## Tc00.1047053507519.140 adenine phosphoribosyltransferase, Trypanosoma cruzi [Q4DNZ4]

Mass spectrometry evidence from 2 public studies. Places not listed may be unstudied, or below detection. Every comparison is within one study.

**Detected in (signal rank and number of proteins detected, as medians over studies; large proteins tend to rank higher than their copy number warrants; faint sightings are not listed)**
  cultured cells [#220 of 1900 (1 study)]
  epimastigotes [#530 of 7500 (1 study)]
  trypomastigotes [#820 of 3400 (1 study)]
  cultured cells [#730 of 1900 (1 study)]
  amastigotes [#1200 of 4700 (1 study)]